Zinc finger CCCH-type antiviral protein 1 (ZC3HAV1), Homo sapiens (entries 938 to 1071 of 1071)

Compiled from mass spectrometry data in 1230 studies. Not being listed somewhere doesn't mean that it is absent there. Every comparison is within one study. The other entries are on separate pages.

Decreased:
10 µM TCBPA vs DMSO (4 days) [in vitro differentiated human SGBS adipocytes]: 1.6-fold (n=4)
10 µM TCBPA vs DMSO (8 days) [in vitro differentiated human SGBS adipocytes]: 1.6-fold (n=4)
10-fold excess cysteine vs complete medium (24 h) [human SKBR3 cells]: 1.5-fold (n=3)
4 days vs 0 min of differentiation [human pluripotent stem cells differentiating into cerebral organoids]: 1.5-fold (n=4)
8 days vs 0 min of differentiation [human pluripotent stem cells differentiating into cerebral organoids]: 1.5-fold (n=4)
chronic vs acute stimulation at day 8 [in vitro stimulated primary human T cells]: 1.5-fold (n=3)
MVA infection (4 h) vs mock-infected (4 h) [PMA-differentiated human THP-1 macrophages]: 1.4-fold (n=2)

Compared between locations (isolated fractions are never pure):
nucleus vs cytoplasm in mock-infected cells [Homo sapiens cultured cells]: 1.8-fold higher (n=4)
cultured fibroblasts vs cultured keratinocytes [Homo sapiens]: 2.4-fold lower (n=5)
fibroblastic foci vs IPF alveoli [laser-capture microdissected formalin-fixed lung tissue from humans]: 1.7-fold lower (n=12)
nuclear vs cytoplasmic fraction, mock-infected [Homo sapiens foreskin fibroblasts]: 1.7-fold lower (n=3)
microsomes vs cell lysate [human HEK293T cells expressing cleavable epitope-tagged REEP5]: 1.6-fold higher (n=3)
microsomes vs cell lysate [human HEK293T cells expressing cleavable epitope-tagged SEC61b]: 2.2-fold higher (n=3)
100,000 g pellet vs 10,000 g pellet [extracellular vesicles from conditioned medium of human Jurkat cells]: 2.4-fold higher (n=3)
KURAMOCHI vs NIHOVCAR3 cells [Homo sapiens]: 2-fold higher (n=6)
low-density vs normal-density neutrophils, both from G-CSF-treated donors [Homo sapiens]: 2.3-fold higher (n=6)
MoVes vs small EVs [extracellular vesicles from human MDA-MB-231 breast cancer cells]: 1.5-fold lower (n=3)
monocytes vs CD8+ T cells [Homo sapiens]: 2-fold lower (n=4)
SCC-25 cells vs HSC-6 cells [Homo sapiens]: 1.5-fold higher (n=3)
small extracellular vesicles vs cell lysate [human SW480 colorectal cancer cells]: 3.3-fold higher (n=3)
large extracellular vesicles vs cell lysate [human SW480 colorectal cancer cells]: 3.2-fold higher (n=3)
small extracellular vesicles vs cell lysate [human SW620 colorectal cancer cells]: 4.3-fold higher (n=3)
large extracellular vesicles vs cell lysate [human SW620 colorectal cancer cells]: 1.9-fold higher (n=3)
extruded nanovesicles vs whole cell lysate [Homo sapiens trophectoderm stem cells]: 1.9-fold lower (n=5)

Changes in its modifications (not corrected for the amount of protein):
S257 phosphorylation (Q7Z2W4): 10% serum (10 min) vs untreated [human cardiac myocytes (HCM) in culture]: 2.2-fold lower (n=4)
S257 phosphorylation (Q7Z2W4): 10% serum (10 min) vs untreated [human DLD-1 cells]: 1.6-fold lower (n=4)
S257 phosphorylation (Q7Z2W4): orthochromatic stage vs polychromatophilic stage [FACS-sorted erythroid cells from in vitro differentiation of human CD34+ hematopoietic stem and progenitor cells]: 2.6-fold higher (n=4)
S257 phosphorylation (Q7Z2W4): 10% serum (10 min) vs untreated [human MIA PaCa-2 cells]: 1.6-fold lower (n=4)
S257 phosphorylation (Q7Z2W4): 10% serum (10 min) vs untreated [human ML-1 cells]: 2.2-fold lower (n=4)
S257 phosphorylation (Q7Z2W4): brigatinib (2.5 µM, 24 h) vs untreated [human OVCAR-8 ovarian cancer cells]: 1.4-fold lower (n=3)
S257 phosphorylation (Q7Z2W4): vvDD-IL2 vaccinia virus infection vs mock [human PANC-1 pancreatic carcinoma cells]: 1.4-fold lower (n=4)
S271 phosphorylation (Q7Z2W4): cisplatin for 24 h vs untreated, V5-CT45 cells [human OVCAR5 ovarian cancer cells]: quantified only in CT45 cisplatin 24h (n=4)
S271 phosphorylation (Q7Z2W4): DYRK1B-SFB overexpression (doxycycline, 36 h) vs DYRK1B control line [human RPE1 epithelial cells]: 1.4-fold higher (n=2)
S275 phosphorylation (Q7Z2W4): CT45 siRNA vs control siRNA, carboplatin [human 59M ovarian cancer cells]: 1.9-fold higher (n=4)
S275 phosphorylation (Q7Z2W4): MRTX1257 (72 h) vs DMSO [human NCI-H358 lung cancer cells]: 1.6-fold lower (n=4)
S275 phosphorylation (Q7Z2W4): 10% serum (10 min) vs untreated [human HaCaT cells]: 1.7-fold higher (n=4)
S275 phosphorylation (Q7Z2W4): cisplatin for 24 h vs untreated, V5-CT45 cells [human OVCAR5 ovarian cancer cells]: 1.9-fold higher (n=4)
S275 phosphorylation (Q7Z2W4): USP7 inhibitor (4 h) vs untreated [human retinal pigment epithelial cells]: 1.4-fold lower (n=2)
S275 phosphorylation (Q7Z2W4): DYRK1A(WT)-SFB overexpression vs parental [human RPE-1 retinal pigment epithelial cells]: 1.6-fold higher (n=4)
S275 phosphorylation (Q7Z2W4): kinase-dead DYRK1A(K188R)-SFB vs wild-type DYRK1A-SFB overexpression [human RPE-1 retinal pigment epithelial cells]: 1.8-fold lower (n=4)
S275 phosphorylation (Q7Z2W4): differentiated adipocytes (solvent) vs preadipocytes [differentiated human SGBS adipocytes at day 12 vs human SGBS preadipocytes]: 2.2-fold lower (n=4)
S275 phosphorylation (Q7Z2W4): SCF (8 min) vs untreated [human skin-derived mast cells cultured from skin]: 1.6-fold higher (n=3)
S275 phosphorylation (Q7Z2W4): SCF (8 min) vs untreated [human skin-derived mast cells cultured from foreskin tissue]: 1.6-fold higher (n=3)
S280 phosphorylation (Q7Z2W4): 2 µM rosiglitazone vs solvent control [differentiated human SGBS adipocytes at day 12]: 1.5-fold lower (n=4)
S284 phosphorylation (Q7Z2W4): 10% serum (10 min) vs untreated [human cardiac myocytes (HCM) in culture]: 1.6-fold higher (n=4)
S284 phosphorylation (Q7Z2W4): 10% serum (10 min) vs untreated [human HaCaT cells]: 1.6-fold higher (n=4)
S284 phosphorylation (Q7Z2W4): Salmonella infection (30 min) vs uninfected [human HCT116 cells]: 1.6-fold higher (n=3)
S284 phosphorylation (Q7Z2W4): Salmonella infection for 2 h vs 30 min [human HCT116 cells]: 1.7-fold lower (n=3)
S284 phosphorylation (Q7Z2W4): 10% serum (10 min) vs untreated [human MIA PaCa-2 cells]: 1.6-fold higher (n=4)
S284 phosphorylation (Q7Z2W4): cisplatin for 24 h vs untreated, V5-CT45 cells [human OVCAR5 ovarian cancer cells]: 1.8-fold lower (n=4)
S284 phosphorylation (Q7Z2W4): vvDD-IL2 vaccinia virus infection vs mock [human PANC-1 pancreatic carcinoma cells]: 1.5-fold lower (n=4)
S284 phosphorylation (Q7Z2W4): GLP-1 (100 nM) vs buffer with 10 mM glucose [human pancreatic islets from an organ donor]: 1.8-fold higher (n=4)
S284 phosphorylation (Q7Z2W4): SCF (8 min) vs untreated [human skin-derived mast cells cultured from skin]: 2.3-fold higher (n=3)
S284 phosphorylation (Q7Z2W4): SCF (30 min) vs untreated [human skin-derived mast cells cultured from skin]: 3.3-fold higher (n=3)
S284 phosphorylation (Q7Z2W4): SCF (8 min) vs untreated [human skin-derived mast cells cultured from foreskin tissue]: 2.3-fold higher (n=3)
S284 phosphorylation (Q7Z2W4): SCF (30 min) vs untreated [human skin-derived mast cells cultured from foreskin tissue]: 3.3-fold higher (n=3)
S284 phosphorylation (Q7Z2W4): LB-100 (4 µM, 12 h) vs untreated [human SW-480 colorectal adenocarcinoma cells]: 1.6-fold higher (n=4)
S284 phosphorylation (Q7Z2W4): MRTX1257 (72 h) vs DMSO [human SW837 colorectal cancer cells]: 1.5-fold lower (n=4)
S302 phosphorylation (Q7Z2W4): USP7 inhibitor (4 h) vs untreated [human retinal pigment epithelial cells]: 1.5-fold higher (n=2)
S302 phosphorylation (Q7Z2W4): okadaic acid vs untreated [human retinal pigment epithelial cells]: 2.7-fold higher (n=3)
S302 phosphorylation (Q7Z2W4): 4 days vs 0 min of differentiation [human pluripotent stem cells differentiating into cerebral organoids]: 1.8-fold lower (n=4)
S302 phosphorylation (Q7Z2W4): 8 days vs 0 min of differentiation [human pluripotent stem cells differentiating into cerebral organoids]: 1.6-fold lower (n=4)
S310 phosphorylation (Q7Z2W4): 30 min anti-IgM stimulation vs unstimulated, both with DMSO solvent [human BL-2 Burkitt lymphoma cells]: 1.5-fold higher (n=2)
S310 phosphorylation (Q7Z2W4): vvDD-IL2 vaccinia virus infection vs mock [human PANC-1 pancreatic carcinoma cells]: 1.4-fold lower (n=4)
S310 phosphorylation (Q7Z2W4): USP7 inhibitor (4 h) vs untreated [human retinal pigment epithelial cells]: 1.6-fold higher (n=2)
S310 phosphorylation (Q7Z2W4): okadaic acid vs untreated [human retinal pigment epithelial cells]: 3.2-fold higher (n=3)
S312 phosphorylation (Q7Z2W4): 30 min anti-IgM stimulation vs unstimulated, both with DMSO solvent [human BL-2 Burkitt lymphoma cells]: 1.9-fold higher (n=2)
S313 phosphorylation (Q7Z2W4): CRP-XL (10 µg/ml, 5 min) vs resting [washed blood platelets from healthy adult volunteers]: 1.7-fold higher (n=5)
S335 phosphorylation (Q7Z2W4): 30 min anti-IgM stimulation vs unstimulated, both with DMSO solvent [human BL-2 Burkitt lymphoma cells]: 2-fold lower (n=2)
S335 phosphorylation (Q7Z2W4): 10% serum (10 min) vs untreated [human DLD-1 cells]: 12-fold lower (n=4)
S335 phosphorylation (Q7Z2W4): brigatinib (2.5 µM, 24 h) vs untreated [human OVCAR-8 ovarian cancer cells]: 1.5-fold lower (n=3)
S335 phosphorylation (Q7Z2W4): vvDD-IL2 vaccinia virus infection vs mock [human PANC-1 pancreatic carcinoma cells]: 1.7-fold lower (n=4)
S335 phosphorylation (Q7Z2W4): differentiated adipocytes (solvent) vs preadipocytes [differentiated human SGBS adipocytes at day 12 vs human SGBS preadipocytes]: 3.4-fold higher (n=4)
S335 phosphorylation (Q7Z2W4): 4 days vs 0 min of differentiation [human pluripotent stem cells differentiating into cerebral organoids]: 1.4-fold lower (n=4)
S335 phosphorylation (Q7Z2W4): 8 days vs 0 min of differentiation [human pluripotent stem cells differentiating into cerebral organoids]: 1.5-fold lower (n=4)
S361 phosphorylation (Q7Z2W4): 10% serum (10 min) vs untreated [human BT-474 cells]: 8.8-fold lower (n=4)
S378 phosphorylation (Q7Z2W4): hypoxia and glucose deprivation vs normoxia and glucose-replete [human 5637 bladder cancer cells]: 2.9-fold lower (n=3)
S378 phosphorylation (Q7Z2W4): glucagon vs vehicle [human hepatocellular carcinoma cells, phosphopeptide-enriched]: 2.3-fold lower (n=4)
S378 phosphorylation (Q7Z2W4): activation for 18 h vs unstimulated [human Jurkat T cells]: 2.7-fold higher (n=3)
S378 phosphorylation (Q7Z2W4): 500 nM HSND80 (4 h) vs DMSO [human MDA-MB-231 breast cancer cells]: 2.7-fold lower (n=4)
S378 phosphorylation (Q7Z2W4): DYRK1B-SFB overexpression (doxycycline, 36 h) vs DYRK1B control line [human RPE1 epithelial cells]: 2.4-fold higher (n=2)
S378 phosphorylation (Q7Z2W4): DYRK1A(WT)-SFB overexpression vs parental [human RPE-1 retinal pigment epithelial cells]: 2.9-fold higher (n=4)
S378 phosphorylation (Q7Z2W4): kinase-dead DYRK1A(K188R)-SFB vs wild-type DYRK1A-SFB overexpression [human RPE-1 retinal pigment epithelial cells]: 2.9-fold lower (n=4)
S378 phosphorylation (Q7Z2W4): SCF (8 min) vs untreated [human skin-derived mast cells cultured from skin]: 2.9-fold higher (n=3)
S378 phosphorylation (Q7Z2W4): SCF (30 min) vs untreated [human skin-derived mast cells cultured from skin]: 4.7-fold higher (n=3)
S378 phosphorylation (Q7Z2W4): SCF (8 min) vs untreated [human skin-derived mast cells cultured from foreskin tissue]: 2.9-fold higher (n=3)
S378 phosphorylation (Q7Z2W4): SCF (30 min) vs untreated [human skin-derived mast cells cultured from foreskin tissue]: 4.7-fold higher (n=3)
S378 phosphorylation (Q7Z2W4): 4 days vs 0 min of differentiation [human pluripotent stem cells differentiating into cerebral organoids]: 2-fold lower (n=4)
S378 phosphorylation (Q7Z2W4): 8 days vs 0 min of differentiation [human pluripotent stem cells differentiating into cerebral organoids]: 1.9-fold lower (n=4)
S378 phosphorylation (Q7Z2W4): LB-100 (4 µM, 12 h) vs untreated [human SW-480 colorectal adenocarcinoma cells]: 1.8-fold higher (n=4)
S378 phosphorylation (Q7Z2W4): hypoxia and glucose deprivation vs normoxia and glucose-replete [human T24 bladder cancer cells]: 3.1-fold lower (n=3)
S386 phosphorylation (Q7Z2W4): HBSS starvation (1 h) vs fed DMEM [human A549 cells]: 1.5-fold lower (n=6)
S386 phosphorylation (Q7Z2W4): CRP-XL (10 µg/ml, 5 min) vs resting [washed blood platelets from healthy adult volunteers]: 2.2-fold higher (n=5)
S386 and/or T393 phosphorylation (Q7Z2W4): 30 min anti-IgM stimulation vs unstimulated, both with DMSO solvent [human BL-2 Burkitt lymphoma cells]: 2.8-fold lower (n=2)
S387 phosphorylation (Q7Z2W4): CRP-XL (10 µg/ml, 5 min) vs resting [washed blood platelets from healthy adult volunteers]: 3-fold higher (n=5)
S387 phosphorylation (Q7Z2W4): 2 µM rosiglitazone vs solvent control [differentiated human SGBS adipocytes at day 12]: 1.7-fold lower (n=4)
S387 phosphorylation (Q7Z2W4): differentiated adipocytes (solvent) vs preadipocytes [differentiated human SGBS adipocytes at day 12 vs human SGBS preadipocytes]: 2.1-fold lower (n=4)
S387 phosphorylation (Q7Z2W4): LB-100 (4 µM, 12 h) vs untreated [human SW-480 colorectal adenocarcinoma cells]: 13-fold higher (n=4)
S390 phosphorylation (Q7Z2W4): okadaic acid vs untreated [human retinal pigment epithelial cells]: 1.5-fold higher (n=3)
S469 phosphorylation (Q7Z2W4): vvDD-IL2 vaccinia virus infection vs mock [human PANC-1 pancreatic carcinoma cells]: 1.6-fold higher (n=4)
S492 phosphorylation (Q7Z2W4): okadaic acid vs untreated [human retinal pigment epithelial cells]: 2.9-fold higher (n=3)
S492 phosphorylation (Q7Z2W4): DYRK1A(WT)-SFB overexpression vs parental [human RPE-1 retinal pigment epithelial cells]: 1.7-fold higher (n=4)
S492 phosphorylation (Q7Z2W4): kinase-dead DYRK1A(K188R)-SFB vs wild-type DYRK1A-SFB overexpression [human RPE-1 retinal pigment epithelial cells]: 1.8-fold lower (n=4)
S494 phosphorylation (Q7Z2W4): DYRK1A(WT)-SFB overexpression vs parental [human RPE-1 retinal pigment epithelial cells]: 1.5-fold higher (n=4)
S494 phosphorylation (Q7Z2W4): kinase-dead DYRK1A(K188R)-SFB vs wild-type DYRK1A-SFB overexpression [human RPE-1 retinal pigment epithelial cells]: 1.5-fold lower (n=4)
S707 phosphorylation (Q7Z2W4): 10% serum (10 min) vs untreated [human cardiac myocytes (HCM) in culture]: 2.8-fold lower (n=4)
S707 phosphorylation (Q7Z2W4): 10% serum (10 min) vs untreated [human HepG2 cells]: 6.8-fold higher (n=4)
T273 phosphorylation (Q7Z2W4): HBSS starvation (1 h) vs fed DMEM [human A549 cells]: 1.8-fold lower (n=6)
T273 phosphorylation (Q7Z2W4): 10% serum (10 min) vs untreated [human DLD-1 cells]: 2.4-fold lower (n=4)
T273 phosphorylation (Q7Z2W4): MRTX1257 (24 h) vs DMSO [human NCI-H358 lung cancer cells]: 1.5-fold lower (n=4)
T273 phosphorylation (Q7Z2W4): 10% serum (10 min) vs untreated [human HaCaT cells]: 3.3-fold lower (n=4)
T273 phosphorylation (Q7Z2W4): 10% serum (10 min) vs untreated [human ML-1 cells]: 1.7-fold lower (n=4)
T273 phosphorylation (Q7Z2W4): cisplatin for 24 h vs untreated, V5 control cells [human OVCAR5 ovarian cancer cells]: 2.6-fold higher (n=4)
T273 phosphorylation (Q7Z2W4): cisplatin for 24 h vs untreated, V5-CT45 cells [human OVCAR5 ovarian cancer cells]: 4.2-fold higher (n=4)
T273 phosphorylation (Q7Z2W4): USP7 inhibitor (2 h) vs untreated [human retinal pigment epithelial cells]: 1.3-fold lower (n=3)
T273 phosphorylation (Q7Z2W4): USP7 inhibitor (4 h) vs untreated [human retinal pigment epithelial cells]: 1.4-fold lower (n=2)
T273 phosphorylation (Q7Z2W4): DYRK1B-SFB overexpression (doxycycline, 36 h) vs DYRK1B control line [human RPE1 epithelial cells]: 1.4-fold higher (n=2)
T273 phosphorylation (Q7Z2W4): DYRK1A(WT)-SFB overexpression vs parental [human RPE-1 retinal pigment epithelial cells]: 2.4-fold higher (n=4)
T273 phosphorylation (Q7Z2W4): kinase-dead DYRK1A(K188R)-SFB vs wild-type DYRK1A-SFB overexpression [human RPE-1 retinal pigment epithelial cells]: 2.9-fold lower (n=4)
T273 phosphorylation (Q7Z2W4): SCF (8 min) vs untreated [human skin-derived mast cells cultured from skin]: 1.6-fold higher (n=3)
T273 phosphorylation (Q7Z2W4): SCF (30 min) vs untreated [human skin-derived mast cells cultured from skin]: 1.5-fold higher (n=3)
T273 phosphorylation (Q7Z2W4): SCF (8 min) vs untreated [human skin-derived mast cells cultured from foreskin tissue]: 1.7-fold higher (n=3)
T273 phosphorylation (Q7Z2W4): SCF (30 min) vs untreated [human skin-derived mast cells cultured from foreskin tissue]: 1.5-fold higher (n=3)
T273 and/or S275 phosphorylation (Q7Z2W4): 1Ins analog (10 nM, 15 min) vs unstimulated [human SH-SY5Y neuroblastoma cells, serum-starved for 4 h]: 1.6-fold higher (n=6)
T363 phosphorylation (Q7Z2W4): 10% serum (10 min) vs untreated [human cardiac myocytes (HCM) in culture]: 2.2-fold lower (n=4)
T375 phosphorylation (Q7Z2W4): 10% serum (10 min) vs untreated [human BT-474 cells]: 4.2-fold lower (n=4)
T375 phosphorylation (Q7Z2W4): Salmonella infection (30 min) vs uninfected [human HCT116 cells]: 2.4-fold higher (n=3)
T375 phosphorylation (Q7Z2W4): Salmonella infection for 2 h vs 30 min [human HCT116 cells]: 1.9-fold lower (n=3)
T380 phosphorylation (Q7Z2W4): DYRK1B-SFB overexpression (doxycycline, 36 h) vs DYRK1B control line [human RPE1 epithelial cells]: 3.1-fold higher (n=2)
T393 phosphorylation (Q7Z2W4): HBSS starvation (1 h) vs fed DMEM [human A549 cells]: 2-fold lower (n=6)
T393 phosphorylation (Q7Z2W4): LB-100 (4 µM, 12 h) vs untreated [human SW-480 colorectal adenocarcinoma cells]: 5.5-fold higher (n=4)
Y410 phosphotyrosine (Q7Z2W4): ETC-159 (56 h) vs vehicle [orthotopic xenograft tumours of human HPAF-II pancreatic cancer cells in NSG mice]: 1.6-fold higher (n=5)
Y77 phosphotyrosine (Q7Z2W4): pirtobrutinib vs DMSO in wild-type BTK cells [human TMD8 lymphoma cells expressing BTK]: 1.4-fold higher (n=2)
Y77 phosphotyrosine (Q7Z2W4): pirtobrutinib vs DMSO in BTK L528W cells [human TMD8 lymphoma cells expressing BTK]: 1.4-fold higher (n=3)